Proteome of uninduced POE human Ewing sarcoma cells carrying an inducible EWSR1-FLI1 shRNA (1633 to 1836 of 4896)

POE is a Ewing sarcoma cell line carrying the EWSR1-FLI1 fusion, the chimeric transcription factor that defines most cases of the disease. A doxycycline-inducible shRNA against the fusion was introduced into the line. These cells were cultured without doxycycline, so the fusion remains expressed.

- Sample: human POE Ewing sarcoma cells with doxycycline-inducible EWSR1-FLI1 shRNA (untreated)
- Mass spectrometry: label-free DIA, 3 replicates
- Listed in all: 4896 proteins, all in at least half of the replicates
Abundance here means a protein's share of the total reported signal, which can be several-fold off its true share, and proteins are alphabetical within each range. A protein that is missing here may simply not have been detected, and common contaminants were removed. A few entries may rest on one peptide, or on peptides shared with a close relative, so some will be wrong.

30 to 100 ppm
ABCD3 (ATP-binding cassette sub-family D member 3); ABHD6 (Monoacylglycerol lipase ABHD6); ACP1 (Low molecular weight phosphotyrosine protein phosphatase); ACTR10 (Actin-related protein 10); ADRM1 (Proteasomal ubiquitin receptor ADRM1); AFDN (Afadin); ARHGEF1 (Rho guanine nucleotide exchange factor 1); ARPC1B (Actin-related protein 2/3 complex subunit 1B); BAG2 (BAG family molecular chaperone regulator 2); BMS1 (Ribosome biogenesis protein BMS1 homolog); CCDC124 (Coiled-coil domain-containing protein 124); CCDC88A (Girdin); CCNY (Cyclin-Y); CDC73 (Parafibromin); CDK5RAP3 (CDK5 regulatory subunit-associated protein 3); CDK9 (Cyclin-dependent kinase 9); CEBPZ (CCAAT/enhancer-binding protein zeta); CHERP (Calcium homeostasis endoplasmic reticulum protein); CNIH4 (Protein cornichon homolog 4); CNPY2 (Protein canopy homolog 2); COL15A1 (Collagen alpha-1(XV) chain); CRNKL1 (Crooked neck-like protein 1); CRYBG3 (Very large A-kinase anchor protein); CSNK2A2 (Casein kinase II subunit alpha'); CUL4B (Cullin-4B); CWC27 (Spliceosome-associated protein CWC27 homolog); CYB5A (Cytochrome b5).
DARS2 (Aspartate--tRNA ligase, mitochondrial); DBNL (Drebrin-like protein); DDAH2 (Putative hydrolase DDAH2); DDRGK1 (DDRGK domain-containing protein 1); DDX27 (Probable ATP-dependent RNA helicase DDX27); DERL1 (Derlin-1); DMD (Dystrophin); DNAJC8 (DnaJ homolog subfamily C member 8); DOCK7 (Dedicator of cytokinesis protein 7); EARS2 (Nondiscriminating glutamyl-tRNA synthetase EARS2, mitochondrial); ECH1 (Delta(3,5)-Delta(2,4)-dienoyl-CoA isomerase, mitochondrial); ECI1 (Enoyl-CoA delta isomerase 1, mitochondrial); EHD4 (EH domain-containing protein 4); ELOC (Elongin-C); ENOPH1 (Enolase-phosphatase E1); ENSA (Alpha-endosulfine); ERLIN2 (Erlin-2); EXOC4 (Exocyst complex component 4); EXOSC10 (Exosome complex component 10); EXOSC9 (Exosome complex component RRP45); FAM162A (Protein FAM162A); FBXO22 (F-box only protein 22); FKBP15 (FK506-binding protein 15); GALNT7 (N-acetylgalactosaminyltransferase 7); GBP1 (Guanylate-binding protein 1); GCDH (Glutaryl-CoA dehydrogenase, mitochondrial); GINS1 (DNA replication complex GINS protein PSF1).
GIPC1 (PDZ domain-containing protein GIPC1); GIT1 (ARF GTPase-activating protein GIT1); GIT2 (ARF GTPase-activating protein GIT2); GNAQ (Guanine nucleotide-binding protein G(q) subunit alpha); GNB2 (Guanine nucleotide-binding protein G(I)/G(S)/G(T) subunit beta-2); GNL3 (Guanine nucleotide-binding protein-like 3); GNPDA1 (Glucosamine-6-phosphate deaminase 1); GNS (N-acetylglucosamine-6-sulfatase); GOLGA4 (Golgin subfamily A member 4); GSK3B (Glycogen synthase kinase-3 beta); HLA-G (HLA class I histocompatibility antigen, alpha chain G); HMGN1 (Non-histone chromosomal protein HMG-14); HMOX1 (Heme oxygenase 1); HNRNPLL (Heterogeneous nuclear ribonucleoprotein L-like); HOOK3 (Protein Hook homolog 3); HSP90AA4P (Putative heat shock protein HSP 90-alpha A4); HTT (Huntingtin); IDH3A (Isocitrate dehydrogenase [NAD] subunit alpha, mitochondrial); IMPA1 (Inositol monophosphatase 1); IMPDH1 (Inosine-5'-monophosphate dehydrogenase 1); INTS2 (Integrator complex subunit 2); ITPR2 (Inositol 1,4,5-trisphosphate-gated calcium channel ITPR2); KIAA1217 (Sickle tail protein homolog); KLC2 (Kinesin light chain 2); KLHL7 (Kelch-like protein 7); KMT2A (Histone-lysine N-methyltransferase 2A); KRR1 (KRR1 small subunit processome component homolog).
L1RE1 (LINE-1 retrotransposable element ORF1 protein); LARP4 (La-related protein 4); LARP7 (La-related protein 7); LGALS1 (Galectin-1); LGALS3BP (Galectin-3-binding protein); LRRC40 (Leucine-rich repeat-containing protein 40); MAN2B1 (Lysosomal alpha-mannosidase); MAP2K1 (Dual specificity mitogen-activated protein kinase kinase 1); MARK2 (Serine/threonine-protein kinase MARK2); MCCC2 (Methylcrotonoyl-CoA carboxylase beta chain, mitochondrial); MFN1 (Mitofusin-1); MGST1 (Microsomal glutathione S-transferase 1); MIA3 (Transport and Golgi organization protein 1 homolog); MRC2 (C-type mannose receptor 2); MRE11 (Double-strand break repair protein MRE11); MRI1 (Methylthioribose-1-phosphate isomerase); MRPL19 (Large ribosomal subunit protein bL19m); MRPL2 (Large ribosomal subunit protein uL2m); MRPL44 (Large ribosomal subunit protein mL44); MRPS2 (Small ribosomal subunit protein uS2m); MSI1 (RNA-binding protein Musashi homolog 1); MTAP (S-methyl-5'-thioadenosine phosphorylase); MTHFD2 (Bifunctional methylenetetrahydrofolate dehydrogenase/cyclohydrolase, mitochondrial); MTX1 (Metaxin-1); MYO9B (Unconventional myosin-IXb); NAPA (Alpha-soluble NSF attachment protein); NBEAL2 (Neurobeachin-like protein 2).
NCAM1 (Neural cell adhesion molecule 1); NCDN (Neurochondrin); NCOR2 (Nuclear receptor corepressor 2); NDUFB10 (NADH dehydrogenase [ubiquinone] 1 beta subcomplex subunit 10); NDUFB4 (NADH dehydrogenase [ubiquinone] 1 beta subcomplex subunit 4); NELFB (Negative elongation factor B); NFASC (Neurofascin); NIBAN2 (Protein Niban 2); NOC2L (Nucleolar complex protein 2 homolog); NTMT1 (N-terminal Xaa-Pro-Lys N-methyltransferase 1); NUCKS1 (Nuclear ubiquitous casein and cyclin-dependent kinase substrate 1); NUP88 (Nuclear pore complex protein Nup88); OXSR1 (Serine/threonine-protein kinase OSR1); PAF1 (RNA polymerase II-associated factor 1 homolog); PALLD (Palladin); PCBD2 (Pterin-4-alpha-carbinolamine dehydratase 2); PDGFRB (Platelet-derived growth factor receptor beta); PDLIM7 (PDZ and LIM domain protein 7); PDXK (Pyridoxal kinase); PGP (Glycerol-3-phosphate phosphatase); PGRMC2 (Membrane-associated progesterone receptor component 2); PIK3C3 (Phosphatidylinositol 3-kinase catalytic subunit type 3); PITPNA (Phosphatidylinositol transfer protein alpha isoform); POFUT1 (GDP-fucose protein O-fucosyltransferase 1); POLDIP2 (Polymerase delta-interacting protein 2); POLR2H (DNA-directed RNA polymerases I, II, and III subunit RPABC3); PPFIA1 (Liprin-alpha-1).
PPP1CA (Serine/threonine-protein phosphatase PP1-alpha catalytic subunit); PPP4R1 (Serine/threonine-protein phosphatase 4 regulatory subunit 1); PRCP (Lysosomal Pro-X carboxypeptidase); PREB (Guanine nucleotide-exchange factor SEC12); PRKAG1 (5'-AMP-activated protein kinase subunit gamma-1); PRPF3 (U4/U6 small nuclear ribonucleoprotein Prp3); PRRC1 (Protein PRRC1); PRXL2A (Peroxiredoxin-like 2A); PSMB6 (Proteasome subunit beta type-6); PTPN23 (Tyrosine-protein phosphatase non-receptor type 23); PTPRF (Receptor-type tyrosine-protein phosphatase F); PUS7 (Pseudouridylate synthase 7 homolog); PWP1 (Periodic tryptophan protein 1 homolog); PYCR1 (Pyrroline-5-carboxylate reductase 1, mitochondrial); QPRT (Nicotinate-nucleotide pyrophosphorylase [carboxylating]); RAB6A (Ras-related protein Rab-6A); RACGAP1 (Rac GTPase-activating protein 1); RAVER1 (Ribonucleoprotein PTB-binding 1); RBM28 (RNA-binding protein 28); RFC4 (Replication factor C subunit 4); RHOT2 (Mitochondrial Rho GTPase 2); RNF40 (E3 ubiquitin-protein ligase BRE1B); SCD (Stearoyl-CoA desaturase); SCYL1 (N-terminal kinase-like protein); SDCBP (Syntenin-1); SEH1L (Nucleoporin SEH1); SELENOO (Protein adenylyltransferase SelO, mitochondrial).
SHPK (Sedoheptulokinase); SLC27A4 (Long-chain fatty acid transport protein 4); SMARCB1 (SWI/SNF-related matrix-associated actin-dependent regulator of chromatin subfamily B member 1); SNRPF (Small nuclear ribonucleoprotein F); SNU13 (NHP2-like protein 1); SNW1 (SNW domain-containing protein 1); SNX2 (Sorting nexin-2); SPAG9 (C-Jun-amino-terminal kinase-interacting protein 4); SPART (Spartin); SPTBN5 (Spectrin beta chain, non-erythrocytic 5); STOM (Stomatin); STX11 (Syntaxin-11); SUCLG1 (Succinate--CoA ligase [ADP/GDP-forming] subunit alpha, mitochondrial); SYMPK (Symplekin); TAF1 (Transcription initiation factor TFIID subunit 1); TAF15 (TATA-binding protein-associated factor 2N); TATDN1 (Deoxyribonuclease TATDN1); TBC1D13 (TBC1 domain family member 13); TBL2 (Transducin beta-like protein 2); TIMM50 (Mitochondrial import inner membrane translocase subunit TIM50); TKFC (Triokinase/FMN cyclase); TM9SF2 (Transmembrane 9 superfamily member 2); TMED2 (Transmembrane emp24 domain-containing protein 2); TMED9 (Transmembrane emp24 domain-containing protein 9); TMEM165 (Putative divalent cation/proton antiporter TMEM165); TMEM205 (Transmembrane protein 205); TMOD3 (Tropomodulin-3).
TOM1 (Target of Myb1 membrane trafficking protein); TPM1 (Tropomyosin alpha-1 chain); TSG101 (Tumor susceptibility gene 101 protein); TSNAX (Translin-associated protein X); TUBB2B (Tubulin beta-2B chain); UGP2 (UTP--glucose-1-phosphate uridylyltransferase); USP4 (Ubiquitin carboxyl-terminal hydrolase 4); USP9X (Ubiquitin carboxyl-terminal hydrolase 9X); UTP11 (Probable U3 small nucleolar RNA-associated protein 11); VTA1 (Vacuolar protein sorting-associated protein VTA1 homolog); WDFY1 (WD repeat and FYVE domain-containing protein 1); WDR48 (WD repeat-containing protein 48); WDR5 (WD repeat-containing protein 5); WHRN (Whirlin); YTHDF2 (YTH domain-containing family protein 2).